**Leaf proteome of well-watered drought-susceptible sugarcane variety SP90-3414 [1-210 of 1261]**

This sample comes from the +1 leaves of five-month-old greenhouse sugarcane of the commercial variety SP90-3414, which is described as drought-susceptible, grown under daily irrigation. Proteins were matched to a translated sugarcane EST database, so names often derive from sorghum or maize homologues. As a C4 grass, sugarcane fixes CO2 first through PEP carboxylase in mesophyll cells before the Calvin cycle in bundle-sheath cells.

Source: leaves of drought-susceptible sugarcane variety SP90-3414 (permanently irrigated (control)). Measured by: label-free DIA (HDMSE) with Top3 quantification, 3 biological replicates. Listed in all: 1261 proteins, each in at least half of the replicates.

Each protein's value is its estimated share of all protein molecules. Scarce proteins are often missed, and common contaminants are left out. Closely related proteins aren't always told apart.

id	protein_name	matched_species	amount (%)	seen_in
SCCCLR1070D02	oxygen-evolving enhancer protein 1		0.79	3/3
SCRULR1020D09	phosphoenolpyruvate carboxylase		0.65	3/3
SCRULR1020D11	fructose-bisphosphate aldolase		0.62	3/3
SCSBSB1052D07	glyceraldehyde-3-phosphate dehydrogenase		0.61	3/3
SCJFLR1073E09	ribulose- -bisphosphate carboxylase oxygenase large subunit		0.6	3/3
SCACLR1129A11	photosystem i reaction center subunit n		0.6	3/3
SCJLLR1033F07	2-cys peroxiredoxin bas1		0.59	3/3
SCVPRT2075C09	c4-specific pyruvate orthophosphate dikinase		0.59	3/3
SCBGLR1114G09	oxygen-evolving enhancer protein 3-1		0.58	3/3
SCACLR1128A07	chloroplast ferredoxin 1 precursor		0.57	3/3
SCUTST3086G11	chlorophyll a-b binding protein		0.56	3/3
SCCCLR1001E04	chloroplast ribulose- -bisphosphate carboxylase oxygenase small subunit		0.54	3/3
SCSBHR1051G02	photosystem i reaction center subunit ii		0.53	3/3
SCSGAD1009E08.b	atp synthase delta chain		0.52	3/3
SCSGFL4C07B01	nadp-dependant malate dehydrogenase		0.52	3/3
SCCCLR2C02D12	chlorophyll a b-binding apoprotein cp26 precursor		0.5	3/3
SCQSRZ3037D06	ferredoxin--nadp leaf isozyme		0.5	3/3
SCEZLB1006F11	phosphoglycerate kinase		0.5	3/3
SCCCLR1077F04	elongation factor tu		0.49	3/3
SCEPSD2008F06	phosphoribulokinase precursor		0.48	3/3
SCCCCL3001G02	glyceraldehyde 3-phosphate dehydrogenase		0.47	3/3
SCJFLR1013F02	glutamine synthetase		0.46	3/3
SCBGLR1099C04	glyceraldehyde-3-phosphate dehydrogenase b		0.46	3/3
SCCCLR2C02D04	germin-like protein		0.45	3/3
SCCCST1001B11	chlorophyll a-b binding protein 1		0.45	3/3
SCCCLR1024D03	malate cytoplasmic		0.43	3/3
SCACSD2014C10	atp synthase b chain		0.43	3/3
SCQGLR2025A05	adenylate kinase		0.42	3/3
SCBGLR1096C09	peroxiredoxin bcp		0.41	3/3
SCJLRT1006G01	elongation factor 1-alpha		0.41	3/3
SCQSLR1018H02	cytochrome b6-f complex iron-sulfur subunit		0.4	3/3
SCCCLR1065E11	hypothetical protein SORBIDRAFT_03g008950	Sorghum bicolor	0.4	3/3
SCCCLR1022B09	elongation factor 1-alpha		0.4	3/3
SCJFLR1074A11	chlorophyll a-b binding protein 2		0.4	3/3
SCEQLB1063G04	carbonic anhydrase		0.39	3/3
SCJFLR1073H09	enolase 1		0.39	3/3
SCCCLR2001D01	histone h4		0.39	3/3
SCCCSD1089G04	ferredoxin- chloroplastic precursor		0.39	3/3
SCCCCL3003A08.b			0.38	3/3
SCJLST1022G06	chlorophyll a b-binding protein		0.37	3/3
SCCCCL3001F10.b	phosphoenolpyruvate carboxylase		0.37	3/3
SCJFRT1060F11	c4-specific pyruvate orthophosphate dikinase		0.37	3/3
SCCCLR2002G03	inorganic pyrophosphatase		0.36	3/3
SCCCLR1C03B07	23 kda polypeptide of photosystem ii		0.36	3/3
SCJFLR1074C10	hypothetical protein SORBIDRAFT_06g014260	Sorghum bicolor	0.35	3/3
SCCCLR1022D05	14-3-3-like protein gf14-6		0.35	3/3
SCJFHR1031E10	50s ribosomal protein l12-1		0.35	3/3
SCCCRZ1004G05	chaperonin 60 beta precursor		0.35	3/3
SCQGLR1062D04	udp-glucose pyrophosphorylase		0.35	3/3
SCSBSD2029D04	hypothetical protein SORBIDRAFT_10g007180	Sorghum bicolor	0.35	3/3
SCSBSD1033C07	carbonic anhydrase		0.34	3/3
SCJFRT1010C10	atp synthase gamma chain chloroplast (h(+)-transporting two-sector atpase f -atpase atpc1)		0.34	3/3
SCCCLR1072B04	glyceraldehyde 3-phosphate dehydrogenase		0.33	3/3
SCCCLR1001F08	photosystem i reaction center subunit iii		0.33	3/3
SCEQRT1029D05	filamentation temperature-sensitive h 2b		0.33	3/3
SCCCLR1C01H02	peptidyl-prolyl cis-trans isomerase		0.33	3/3
SCAGLR1043A06	type iii chlorophyll a b-binding protein		0.33	3/3
SCCCLR1048B08	triosephosphate isomerase		0.32	3/3
SCBGST3105A06	sedoheptulose- - chloroplastic-like		0.31	3/3
SCCCLR1C08H04	hypothetical protein SORBIDRAFT_10g000230	Sorghum bicolor	0.31	3/3
SCEQLB1068G07	glyceraldehyde-3-phosphate dehydrogenase chloroplast expressed		0.31	3/3
SCJFLR1073E07	photosystem ii 10 kda polypeptide		0.3	3/3
SCCCRZ1001C05	phosphoglycerate kinase		0.3	3/3
SCQSLR1018G03	ferredoxin--nadp leaf isozyme		0.3	3/3
SCRLSB1044F02	ribose-5-phosphate isomerase		0.3	3/3
SCCCRZ2001F03	fructose-bisphosphate aldolase cytoplasmic isozyme		0.3	3/3
SCCCLR1024C11	stromal 70 kda heat shock-related protein		0.29	3/3
SCCCLR1072F05	elongation factor 2		0.29	3/3
SCRFLR1012G03	thioredoxin m-type		0.29	3/3
SCACLR2007B05	chlorophyll a-b binding protein cp24		0.28	3/3
SCBFLR1083E03	nucleoside diphosphate kinase i		0.28	3/3
SCJFLR1013B03			0.28	3/3
SCCCRZ1001B08	triosephosphate cytosolic		0.28	3/3
SCUTLR2008B06	photosystem i reaction center subunit psak		0.28	3/3
SCQSLR1090G03	aspartate aminotransferase		0.27	3/3
SCCCRZ1002F06	unknown	Zea mays	0.27	3/3
SCSBSB1096D03			0.26	3/3
SCEZRZ1014F10	thioredoxin peroxidase 1		0.26	3/3
SCBGLR1117A10	atp-dependent clp protease atp-binding subunit clpa expressed		0.26	3/3
SCAGLR2026F05	histone h4 replacement cg3379-pc		0.25	2/3
PYGM	Glycogen phosphorylase, muscle form	Oryctolagus cuniculus	0.25	3/3
SCBGLR1044D06	ribulose -bisphosphate carboxylase oxygenase activase precursor		0.24	3/3
SCCCCL3001E04.b	non-photosynthetic nadp-malic enzyme		0.24	3/3
SCCCCL1002D10.b	pyruvate dehydrogenase e1 component alpha subunit		0.24	3/3
SCUTSB1076D12	photosystem ii 11 kd protein		0.24	3/3
SCEQFL5044B07	peptidyl-prolyl cis-trans isomerase		0.23	3/3
SCCCCL3004F01.b	elongation factor 1-alpha		0.23	3/3
SCCCAD1001C08	peroxidase 42 precursor		0.23	3/3
SCSGLR1045A10	hypothetical protein SORBIDRAFT_07g005420	Sorghum bicolor	0.23	3/3
SCACLR2022A04	photosystem i reaction center subunit iv a		0.23	2/3
SCCCLR1048F12	14-3-3-like protein		0.22	3/3
SCSGHR1071G10.b	adenylate chloroplast (atp-amp transphosphorylase)		0.22	3/3
SCRLFL4026H03	thylakoid-bound ascorbate peroxidase apx8		0.22	3/3
SCCCLR1C04E01	wheat adenosylhomocysteinase-like protein		0.22	3/3
SCACLR2007C03	guanine nucleotide-binding protein beta subunit-like protein		0.22	3/3
SCSGRT2066C02	apx1 - cytosolic ascorbate peroxidase		0.22	3/3
SCCCRZ2001D06	atp synthase beta chain		0.22	3/3
SCRURT3064F04	apx1 - cytosolic ascorbate peroxidase		0.21	3/3
SCEZLR1031E10	translationally-controlled tumor protein		0.21	3/3
SCACLB1047F10	ribosome recycling factor		0.21	3/3
SCAGLR1043C02	apx2 - cytosolic ascorbate peroxidase		0.21	3/3
SCCCRZ1001D04	cytoplasmic 2		0.21	3/3
SCCCLR2004F06	peptidyl-prolyl cis-trans isomerase		0.21	3/3
SCEZLB1007D07	polyphenol oxidase		0.21	3/3
SCSBST3096E08	chlorophyll a-b binding protein of lhcii type iii		0.2	3/3
SCCCRZ2C03A09	5-methyltetrahydropteroyltriglutamate-homocysteine expressed		0.2	3/3
SCQGLR1062E12	glyoxalase i		0.2	3/3
SCCCLR1072D06	cysteine synthase1		0.2	3/3
SCVPLB1020E05	isoflavone reductase irl		0.2	3/3
SCCCCL4005E12	isco subunit binding-protein alpha chloroplast expressed		0.2	3/3
SCCCRZ1002G01	dnak-type molecular chaperone hsp70 - rice		0.19	3/3
SCCCLR1078F05	calmodulin		0.19	3/3
SCRFLR1012G07	heat shock		0.19	3/3
SCCCRZ1004B12	light-induced protein 1-like		0.19	3/3
SCBFRZ2019D01	precursor of protein cell division protease ftsh-like protein		0.19	3/3
SCBFAD1067B11	chlorophyll a b-binding protein		0.19	3/3
SCACSD1017D11	clone 205-like isoform 1		0.19	3/3
SCQGLR1019F06	histone cluster h3c2-like		0.18	2/3
SCCCRZ2C04F03	thioredoxin-dependent peroxidase		0.18	3/3
SCCCRZ1001E09	uncharacterized protein LOC100191561	Zea mays	0.18	3/3
SCCCRT1001H02	glutathione s-transferase 4		0.18	3/3
SCJLLR1011E03	heat shock protein 82		0.18	3/3
SCCCLB1004H08	adenosine kinase		0.18	3/3
SCAGAD1074C03	shoot1 protein		0.18	3/3
SCMCLR1053D11	calmodulin		0.18	2/3
SCBFLR1026E02	14-3-3-like protein		0.18	3/3
SCCCLR1C03A09	peroxidase		0.18	3/3
SCSFRT2072D02	eukaryotic translation initiation factor 5a		0.18	3/3
SCJFRT1012A02			0.18	3/3
SCCCLR2001G06	peptidyl-prolyl cis-trans isomerase		0.18	3/3
SCBGLR1115H04	sedoheptulose- -bisphosphatase precursor		0.18	3/3
SCEQRT1026G11	leucine aminopeptidase		0.18	3/3
SCCCLR1066F06	chlorophyll a-b binding protein 2		0.18	3/3
SCUTAM2009B05	nadp-dependent malic enzyme		0.18	3/3
SCQGLR1085E02	hypothetical protein SORBIDRAFT_04g001720	Sorghum bicolor	0.18	3/3
SCEPAM1051D07	polyphenol oxidase		0.18	3/3
SCEQLR1007A06	profilin-2		0.18	3/3
SCQGLR2032G02	peroxidase 54 precursor		0.18	2/3
SCJFRZ3C03H10	shoot1 protein		0.17	3/3
SCCCRZ2004B02	drepp4 protein		0.17	2/3
SCVPLR1049C05	histone h2b		0.17	2/3
SCUTLR1037F10	glutathione s- c-terminal domain containing protein		0.17	3/3
SCBFST3135D12	30s ribosomal protein s1		0.17	3/3
SCEZHR1047F05	hydroxyproline-rich glyco		0.17	3/3
SCCCRZ2C01F01	glutathione peroxidase		0.16	3/3
SCJFLR2035B05	photosystem i reaction center subunit chloroplastic precursor		0.16	3/3
SCQSLR1040E09	6-phosphogluconate dehydrogenase2		0.16	3/3
SCJFRT1060F02	histone h3		0.16	3/3
SCCCLR1076G12			0.16	3/3
SCCCRZ2001F10	mitochondrial aldehyde dehydrogenase		0.16	3/3
SCCCLB1004B02	atpase subunit 1		0.16	3/3
SCCCCL3002C09.b	glutathione s-transferase gstf2		0.16	2/3
SCQSLB1049C04	glutathione s-transferase 6		0.16	3/3
SCJFLR1073D03			0.16	3/3
SCCCLR2001H07	chaperonin 21 precursor		0.16	3/3
SCCCCL1001C10.b	vacuolar atpase b subunit		0.16	3/3
SCJFLR1035D05	peroxidase		0.16	3/3
SCCCCL3002A02.b	chloride intracellular channel 6		0.16	3/3
SCEQLR1029E05	probable cinnamyl alcohol dehydrogenase 8c-like		0.15	3/3
SCCCLR1072G07	translational initiation factor eif-4a		0.15	3/3
SCCCCL4014B10	presequence protease chloroplastic mitochondrial-like isoform 1		0.15	3/3
SCBGST3104H11	23 kda polypeptide of photosystem ii		0.15	3/3
SCCCRZ2C01B09	eukaryotic translation initiation factor 5a- expressed		0.15	3/3
SCBGLR1027B09	isco subunit binding-protein beta subunit		0.15	3/3
SCSFRT2068D12	abscisic stress ripening protein 2		0.15	3/3
SCEZRT2019F10	hypothetical protein SORBIDRAFT_10g011530	Sorghum bicolor	0.15	3/3
SCCCRZ2002D07	elongation factor 1-delta 1		0.15	3/3
SCAGLR1043G12	cbs domain protein		0.15	3/3
SCCCRZ1003A11	glutamine synthetase		0.15	3/3
SCBFLR1039A03	polyphenol oxidase		0.15	3/3
SCCCLR1048H09	catalase cata		0.15	3/3
SCAGAM2126G09	hypothetical protein SORBIDRAFT_03g046510	Sorghum bicolor	0.15	3/3
SCEPLR1051E04	40s ribosomal protein sa		0.15	3/3
SCUTAM2089E05			0.15	3/3
SCQSFL3031F01	40s ribosomal protein s12		0.14	2/3
SCCCRZ2002G01	atp synthase beta chain		0.14	3/3
SCEQRT2028E03	gtp-binding nuclear protein ran-3-like		0.14	3/3
SCEQRT2095D10	gdp-mannose -epimerase 1		0.14	3/3
SCCCCL4011H03	ribulose-phosphate 3-epimerase		0.14	3/3
SCBFRZ2049F01	plastid ribosomal protein l11		0.14	3/3
SCCCLR1C01D05	heat shock cognate 70 kda expressed		0.14	3/3
SCRFST1042A04	thiamine thiazole synthase chloroplastic precursor		0.14	3/3
SCSGLV1008C05.b	fructose-bisphosphate class i		0.14	3/3
SCCCRT1C06B08	hypothetical protein SORBIDRAFT_07g028880	Sorghum bicolor	0.14	3/3
SCJLLR1103G09	ef hand family expressed		0.14	3/3
SCQSAM2099H05	elongation factor expressed		0.14	3/3
SCCCLR1067B04	malate dehydrogenase		0.14	3/3
SCUTLR1037D04	methyl binding domain106		0.13	3/3
SCJLLR1104H02	nad-dependent epimerase dehydratase		0.13	3/3
SCRLRZ3039A08	plastid-specific 30s ribosomal protein 2		0.13	3/3
SCCCLR1048F10	like protein		0.13	3/3
SCACLR1057H07	magnesium-chelatase subunit chli		0.13	3/3
SCCCCL3120A03	zinc-binding dehydrogenase family		0.13	3/3
SCCCRZ2001D03			0.13	3/3
SCCCRZ1003A10	cell division cycle protein expressed		0.13	3/3
SCCCLR2001F07	40s ribosomal protein s20		0.13	3/3
SCBFLR1039B12	actin- expressed		0.13	2/3
SCJLHR1027A10	thylakoid lumenal 20 kda		0.13	3/3
SCCCLR1022F10	serine hydroxymethyltransferase		0.13	3/3
SCCCLR1048G04	protein disulfide isomerase		0.13	3/3
SCUTLR2015H12	membrane-associated 30 kda protein		0.13	3/3
SCCCCL3120C03	fructose-bisphosphate aldolase		0.13	3/3
SCACLR2014B04	60s ribosomal protein l12		0.13	3/3
SCEQRT1031D02	14-3-3-like protein		0.13	3/3
SCCCLR1001G06	s-adenosylmethionine synthetase 1		0.13	3/3
SCCCLR1069A12	60s ribosomal protein l9		0.13	3/3
SCCCLR2004G08	20 kda chloroplastic-like		0.13	3/3
SCQGFL4080D02	hypothetical protein SORBIDRAFT_02g038940	Sorghum bicolor	0.13	3/3
SCRFAM1028H01	adp-glucose pyrophosphorylase small subunit		0.13	3/3
SCJLRT2049D05	heme-binding protein 2		0.12	3/3

Photosynthetic machinery dominates the top of the list, including oxygen-evolving enhancer protein 1, light-harvesting proteins, photosystem I subunits and both Rubisco subunits. C4 pathway enzymes such as phosphoenolpyruvate carboxylase, pyruvate orthophosphate dikinase and NADP-malate dehydrogenase are among the most abundant proteins. Glutamine synthetase and the chloroplast chaperonin 60 beta also appear near the top.